**Escherichia coli UDP-N-acetylglucosamine 1-carboxyvinyltransferase (murA) [P0A749]**

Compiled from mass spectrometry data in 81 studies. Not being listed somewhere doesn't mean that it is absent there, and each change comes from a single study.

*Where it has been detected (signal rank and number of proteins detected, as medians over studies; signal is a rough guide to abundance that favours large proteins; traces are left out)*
cultured cells (Escherichia coli with Escherichia virus T7) — no. 340 of 2700 (1 study)
cultured cells (Escherichia coli with Piromyces finnis) — no. 380 of 1600 (1 study)
cultured cells — no. 430 of 1600 (70 studies, middle half 330 to 540)
cultured cells (Escherichia coli with Eggerthella lenta) — no. 470 of 1300 (1 study)
cultured cells (Escherichia coli with Escherichia phage hildybeyeler) — no. 660 of 2400 (1 study)
biofilm — no. 770 of 2100 (2 studies, 580 to 960)
adhered cells — no. 560 of 1000 (1 study)
SNU-C5 cells (Homo sapiens with Escherichia coli) — no. 5000 of 9100 (1 study)

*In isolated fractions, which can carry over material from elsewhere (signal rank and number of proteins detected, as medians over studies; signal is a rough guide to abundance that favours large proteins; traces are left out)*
cultured cells, protein aggregates — no. 160 of 2400 (1 study)
cultured cells, insoluble fraction — no. 190 of 1100 (1 study)
cultured cells, 30S ribosomal particles — no. 280 of 1000 (1 study)
cultured cells, soluble fraction — no. 460 of 2100 (1 study)
culture medium (Escherichia phage lambda with Escherichia coli) — no. 410 of 1500 (1 study)

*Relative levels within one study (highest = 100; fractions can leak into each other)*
fractions of cultured cells: Tris-soluble fraction 100, Tris/SDS-soluble fraction 10

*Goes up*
periplasmic hGH production (DsbA signal peptide) vs empty vector — Escherichia coli W3110 Δrha cells carrying a rhamnose-inducible expression vector, grown in LB — 1.5-fold (n=3)
periplasmic hGH production (OmpA signal peptide) vs empty vector — Escherichia coli W3110 Δrha cells carrying a rhamnose-inducible expression vector, grown in LB — 1.6-fold (n=3)
90 min outgrowth vs stationary phase (0 min) — Escherichia coli K-12 cells growing in LB — 2.3-fold (n=2)
hfq deletion vs wild type — Escherichia coli K-12 MG1655 cells grown in Gutnick minimal medium and nitrogen-starved for 24 h — 2-fold (n=3)
nitroxoline-resistant mutant M10 vs wild type — Escherichia coli ATCC 25922 grown to early stationary phase in Mueller-Hinton broth — 1.7-fold (n=4)
EPEC-1 infection (2 h) vs uninfected — human SNU-C5 colorectal cancer cells — 7-fold (n=2)
EPEC-2 infection (2 h) vs uninfected — human SNU-C5 colorectal cancer cells — 6.1-fold (n=2)
EPEC-1 TirAA infection (2 h) vs uninfected — human SNU-C5 colorectal cancer cells — 8.5-fold (n=2)

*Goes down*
early stationary phase vs exponential phase — Escherichia coli K-12 DH5α cells grown in M9LB medium — 1.3-fold (n=3)
exponential phase vs lag phase — OOPS interphase (protein-RNA adducts) from UV-cross-linked Escherichia coli K-12 DH5α cells grown in M9LB medium — 1.4-fold (n=3)
sdsR deletion vs wild type — Escherichia coli K-12 MG1655 cells grown in Gutnick minimal medium and nitrogen-starved for 24 h — 1.8-fold (n=3)
5x rnpA49 amplification vs rnpA49 parent, both at 40 C — Escherichia coli K-12 MG1655 cultures — 1.6-fold (n=2)

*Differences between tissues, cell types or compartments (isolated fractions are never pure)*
Tris/Triton X-100-soluble fraction vs Tris-soluble fraction — Escherichia coli K-12 MG1655 cells grown in LB to early stationary phase — quantified only in Tris-soluble (n=3)
Tris/SDS-soluble fraction vs Tris-soluble fraction — Escherichia coli K-12 MG1655 cells grown in LB to early stationary phase — 9.8-fold lower (n=3)
outer membrane vesicles vs parent whole bacteria — Escherichia coli cultured cells — 4.3-fold higher (n=3)